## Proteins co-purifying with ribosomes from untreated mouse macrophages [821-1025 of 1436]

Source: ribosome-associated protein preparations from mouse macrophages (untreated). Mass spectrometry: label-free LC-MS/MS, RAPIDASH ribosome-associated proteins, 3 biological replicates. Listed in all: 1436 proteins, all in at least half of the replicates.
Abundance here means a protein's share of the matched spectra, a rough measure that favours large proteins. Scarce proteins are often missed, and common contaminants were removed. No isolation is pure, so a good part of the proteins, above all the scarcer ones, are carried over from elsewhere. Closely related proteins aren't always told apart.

821. Tagln2	0.016%
822. Pafah1b1	0.016%, known location: cytoplasm and cytoskeleton
823. Mki67	0.016%, known location: chromosome and nucleus
824. Sfn	0.015%, known location: cytoplasm and nucleus
825. Fau	0.015%, known location: nucleus and cytoplasm
826. Fip1l1	0.015%, known location: nucleus
827. Pid1	0.015%, known location: cytoplasm
828. Prkcsh	0.015%, known location: endoplasmic reticulum
829. Dnajb11	0.015%, known location: endoplasmic reticulum
830. Abcd3	0.015%, known location: peroxisome
831. Cd2bp2	0.015%, known location: cytoplasm and nucleus
832. Srrm1	0.015%, known location: nucleus
833. Atp5f1d	0.015%, known location: mitochondrion
834. Vps16	0.015%, known location: late endosome membrane and lysosome
835. Smarcc1	0.015%, known location: nucleus and cytoplasm
836. Nlrx1	0.015%, known location: mitochondrion
837. Stt3a	0.015%, known location: endoplasmic reticulum
838. Ppil4	0.015%, known location: nucleus
839. U2af1l4	0.015%, known location: nucleus and cytoplasm
840. Apobr	0.015%, known location: cell membrane
841. Mrpl55	0.015%, known location: mitochondrion
842. Smc4	0.015%, known location: nucleus and cytoplasm
843. Pik3c2a	0.015%, known location: cell membrane and cytoplasmic vesicle
844. Pfn1	0.015%, known location: cytoplasm and cytoskeleton
845. Golga3	0.015%, known location: cytoplasm and Golgi
846. Supt16h	0.015%, known location: nucleus and chromosome
847. Rbms1	0.015%, known location: nucleus
848. Ndufa4	0.015%, known location: mitochondrion
849. Rrbp1	0.015%, known location: endoplasmic reticulum
850. Trim56	0.015%, known location: cytoplasm
851. Mtrex	0.015%, known location: nucleus and nucleoplasm
852. Snu13	0.015%, known location: nucleus and nucleolus
853. Sfxn3	0.015%, known location: mitochondrion
854. C1qbp	0.015%, known location: mitochondrion and nucleus
855. Sin3a	0.015%, detected in 2 of 3, known location: nucleus and nucleolus
856. Lrrc8a	0.014%, known location: cell membrane and lysosome
857. Dkc1	0.014%, known location: nucleus and nucleolus
858. Llph	0.014%, known location: nucleus and nucleolus
859. Tcp11l2	0.014%, known location: cytoplasm and cytoskeleton
860. Hexb	0.014%, known location: lysosome and cytoplasmic vesicle
861. Magt1	0.014%, known location: cell membrane and endoplasmic reticulum
862. Wdr5	0.014%, known location: nucleus
863. Polr2c	0.014%, known location: nucleus
864. Ewsr1	0.014%, known location: nucleus and cytoplasm
865. Ppia	0.014%, known location: cytoplasm and secreted
866. Pgam1	0.014%
867. Thbs1	0.014%, known location: secreted and cell surface
868. Hba	0.014%
869. Skp1	0.014%
870. Rae1	0.014%, known location: cytoplasm and nucleus
871. Btf3l4	0.014%
872. Rpf2	0.014%, known location: nucleus and nucleolus
873. Dynlrb1	0.014%, known location: cytoplasm and cytoskeleton
874. Anxa5	0.014%
875. Vapa	0.014%, known location: endoplasmic reticulum and cell membrane
876. Scfd1	0.014%, known location: cytoplasm and endoplasmic reticulum
877. Apeh	0.014%, known location: cytoplasm
878. Polr1c	0.014%, known location: nucleus and cytoplasm
879. Tcof1	0.014%, known location: nucleus and nucleolus
880. Polr2e	0.014%, known location: nucleus and nucleolus
881. Exosc8	0.014%, known location: cytoplasm and nucleus
882. Cd14	0.014%, known location: cell membrane and secreted
883. Rbbp4	0.014%, known location: nucleus and chromosome
884. Dab2	0.014%, known location: cytoplasmic vesicle and clathrin-coated vesicle membrane
885. Rbbp7	0.014%, known location: nucleus
886. Cirbp	0.014%, known location: nucleus and nucleoplasm
887. Apobec3	0.014%, known location: cytoplasm
888. Hdac1	0.014%, known location: nucleus
889. Hspd1	0.014%, known location: mitochondrion
890. Usp14	0.014%, known location: cytoplasm and cell membrane
891. Vps18	0.014%, known location: late endosome membrane and lysosome
892. Krr1	0.014%, known location: nucleus and nucleolus
893. Fabp5	0.014%, known location: cytoplasm and nucleus
894. Spg11	0.014%, known location: cytoplasm and cytosol
895. Gys1	0.014%
896. Mrps6	0.014%, known location: mitochondrion
897. Tpi1	0.014%, known location: cytoplasm
898. Lrrc59	0.014%, known location: microsome membrane and endoplasmic reticulum
899. Xrn2	0.013%, known location: nucleus and nucleolus
900. Tor4a	0.013%, known location: membrane
901. Sf3a1	0.013%, known location: nucleus
902. Exoc3	0.013%, known location: cytoplasm and perinuclear region
903. Epb41l2	0.013%, known location: cytoplasm and cytoskeleton
904. Strap	0.013%, known location: cytoplasm and nucleus
905. Lrrc8d	0.013%, known location: cell membrane and endoplasmic reticulum
906. Atp1a1	0.013%, known location: cell membrane and basolateral cell membrane
907. Niban2	0.013%, known location: cytoplasm and cytosol
908. Eif2ak2	0.013%, detected in 2 of 3, known location: cytoplasm and nucleus
909. Fmr1	0.013%, known location: cytoplasm and cytoplasmic ribonucleoprotein granule
910. Nefh	0.013%, known location: cytoplasm and cytoskeleton
911. Lyz1	0.013%, known location: secreted
912. Rasa4	0.013%, detected in 2 of 3, known location: cytoplasm and cytosol
913. Exosc9	0.013%, known location: cytoplasm and nucleus
914. Mtatp8	0.013%, known location: mitochondrion
915. Helz2	0.013%, known location: cytoplasm
916. Snx9	0.013%, known location: cytoplasmic vesicle membrane and cell membrane
917. Msn	0.013%, known location: cell membrane and cytoplasm
918. Ascc3	0.013%, known location: nucleus and cytoplasm
919. Smarcd2	0.013%, known location: nucleus
920. Lamp2	0.012%, known location: lysosome and endosome membrane
921. Ppp2ca	0.012%, known location: cytoplasm and nucleus
922. Ddx24	0.012%, known location: cytoplasm and nucleus
923. Hnrnpa0	0.012%, known location: nucleus
924. Fxr2	0.012%, known location: cytoplasm and cytoplasmic ribonucleoprotein granule
925. Larp4	0.012%, known location: cytoplasm and stress granule
926. Surf4	0.012%, known location: endoplasmic reticulum and Golgi
927. Dpf2	0.012%, known location: nucleus and cytoplasm
928. Man2b1	0.012%, known location: lysosome
929. Ctsl	0.012%, known location: lysosome and apical cell membrane
930. Mcm6	0.012%, known location: nucleus and chromosome
931. Stip1	0.012%, known location: cytoplasm and nucleus
932. Zcchc8	0.012%, known location: nucleus and nucleoplasm
933. Mrpl43	0.012%, known location: mitochondrion
934. Rab1a	0.012%, known location: Golgi and endoplasmic reticulum
935. Srsf2	0.012%, known location: nucleus and nucleoplasm
936. Ubap2l	0.012%, detected in 2 of 3, known location: nucleus and chromosome
937. Vwa5a	0.012%
938. Lman1	0.012%, known location: endoplasmic reticulum and Golgi
939. Smn1	0.012%, known location: nucleus and gem
940. Bysl	0.012%, known location: cytoplasm and nucleus
941. Uchl5	0.012%, known location: cytoplasm and nucleus
942. Exoc2	0.012%, known location: midbody and midbody ring
943. Apoe	0.012%, known location: secreted and extracellular space
944. Cdc23	0.012%, detected in 2 of 3
945. Jup	0.012%, detected in 2 of 3, known location: cell junction and adherens junction
946. Tapbp	0.012%, known location: endoplasmic reticulum
947. Rab5c	0.012%, known location: cell membrane and early endosome membrane
948. Trim14	0.012%, detected in 2 of 3, known location: mitochondrion and cytoplasmic vesicle
949. Mkrn1	0.012%
950. Ciao1	0.012%, known location: cytoplasm
951. Ctsz	0.012%, known location: lysosome
952. Mrpl33	0.012%, known location: mitochondrion
953. Adgre1	0.012%, detected in 2 of 3, known location: cell membrane
954. Ap3m1	0.012%, detected in 2 of 3, known location: Golgi and cytoplasmic vesicle membrane
955. Hk3	0.012%
956. Huwe1	0.012%, known location: cytoplasm and nucleus
957. Lrpprc	0.012%, known location: mitochondrion and nucleus
958. Ranbp2	0.012%, detected in 2 of 3, known location: nucleus and nuclear pore complex
959. Strn3	0.012%, known location: cytoplasm and membrane
960. Phgdh	0.012%, detected in 2 of 3
961. Ndufa11	0.011%, detected in 2 of 3, known location: mitochondrion
962. Lonp1	0.011%, detected in 2 of 3, known location: mitochondrion
963. Dysf	0.011%, known location: cell membrane and sarcolemma
964. Rbm25	0.011%, known location: nucleus and cytoplasm
965. C1qa	0.011%, known location: secreted and cell surface
966. Plod1	0.011%, known location: rough endoplasmic reticulum membrane
967. Abcd1	0.011%, detected in 2 of 3, known location: peroxisome and mitochondrion
968. Sfpq	0.011%, detected in 2 of 3, known location: nucleus and cytoplasm
969. Riok2	0.011%, detected in 2 of 3, known location: cytoplasm
970. Emc8	0.011%, known location: endoplasmic reticulum
971. Edf1	0.011%, known location: cytoplasm and nucleus
972. Snrpb	0.011%, known location: cytoplasm and cytosol
973. Csde1	0.011%, known location: cytoplasm and stress granule
974. Krt18	0.011%, known location: nucleus and cytoplasm
975. Ltv1	0.011%
976. Glyr1	0.011%, known location: nucleus and chromosome
977. Dync1i1	0.011%, known location: cytoplasm and chromosome
978. Cttnbp2nl	0.011%, known location: cell projection and lamellipodium
979. Gar1	0.011%, known location: nucleus and nucleolus
980. Ndufa2	0.011%, known location: mitochondrion
981. Ndufb9	0.011%, known location: mitochondrion
982. Rab8b	0.011%, known location: cell membrane and cytoplasmic vesicle
983. Ddx31	0.011%, known location: nucleus and nucleolus
984. Stau2	0.011%, known location: cytoplasm and nucleus
985. Eno1	0.011%, known location: cytoplasm and cell membrane
986. Ireb2	0.011%, known location: cytoplasm
987. Wdr1	0.011%, known location: cytoplasm and cytoskeleton
988. Strn4	0.011%, known location: cytoplasm and membrane
989. Top2b	0.011%, known location: nucleus and nucleolus
990. Gyg1	0.011%, known location: cytoplasm and nucleus
991. Gemin5	0.011%, known location: nucleus and nucleoplasm
992. Ndufb3	0.011%, known location: mitochondrion
993. Slc25a24	0.011%, known location: mitochondrion
994. Cd36	0.011%, known location: cell membrane and apical cell membrane
995. Camk2b	0.011%, known location: cytoplasm and cytoskeleton
996. Smarca5	0.011%, known location: nucleus and chromosome
997. Ccar1	0.011%, known location: cytoplasm and perinuclear region
998. Mtco2	0.011%, known location: mitochondrion
999. Sart1	0.011%, known location: nucleus
1000. Uggt1	0.011%, known location: endoplasmic reticulum
1001. Mrpl32	0.011%, known location: mitochondrion
1002. Cers2	0.011%, known location: endoplasmic reticulum
1003. Ufm1	0.011%, known location: nucleus and cytoplasm
1004. Cnot3	0.011%, known location: nucleus and cytoplasm
1005. H2-K1	0.011%, known location: membrane
1006. C1qb	0.011%, known location: secreted and cell surface
1007. Acin1	0.011%, detected in 2 of 3, known location: nucleus and nucleoplasm
1008. P2rx4	0.011%, known location: cell membrane and lysosome
1009. Scaf1	0.011%, known location: nucleus
1010. Coro7	0.011%, known location: Golgi and cytoplasmic vesicle
1011. Calcoco1	0.011%, known location: cytoplasm and nucleus
1012. Ncaph	0.01%, detected in 2 of 3, known location: nucleus and cytoplasm
1013. Mmp12	0.01%, detected in 2 of 3, known location: secreted and extracellular space
1014. Fkbp15	0.01%, detected in 2 of 3, known location: cytoplasm and cell projection
1015. Dpm1	0.01%, known location: endoplasmic reticulum
1016. Cnot1	0.01%, known location: cytoplasm and p-body
1017. Rptor	0.01%, known location: cytoplasm and lysosome
1018. Arfgef2	0.01%, known location: cytoplasm and membrane
1019. Mlst8	0.01%, known location: lysosome and cytoplasm
1020. Zfyve26	0.01%, detected in 2 of 3, known location: cytoplasm and cytoskeleton
1021. Atp2b1	0.01%, detected in 2 of 3, known location: cell membrane and basolateral cell membrane
1022. Adar	0.01%, known location: cytoplasm and nucleus
1023. Rfc1	0.01%, known location: nucleus
1024. Slc27a1	0.01%, detected in 2 of 3, known location: cell membrane and mitochondrion
1025. Rpl37	0.01%, detected in 2 of 3, known location: cytoplasm